## Protein PALS1 (PALS1), Sus scrofa [F1SA41]

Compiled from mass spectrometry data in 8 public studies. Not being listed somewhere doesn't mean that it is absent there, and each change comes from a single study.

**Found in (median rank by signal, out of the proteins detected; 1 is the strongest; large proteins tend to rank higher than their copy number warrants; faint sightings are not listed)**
* kidney | #950 of 3300 (1 study)
* anterior pituitary cells | #1500 of 6400 (1 study)
* cerebral cortex | #1300 of 4600 (1 study)
* lung | #2500 of 4600 (1 study)
* lung | #3500 of 6100 (1 study)
* pancreas | #3800 of 6000 (1 study)

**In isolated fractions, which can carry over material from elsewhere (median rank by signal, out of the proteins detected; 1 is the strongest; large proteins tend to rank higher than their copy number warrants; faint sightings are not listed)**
* seminal plasma, extracellular vesicles | #480 of 1700 (1 study)

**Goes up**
* longissimus dorsi muscle of large-body Lijiang pigs; 6 months vs 0 months old, large-body Lijiang pigs: 2.6x (n=3)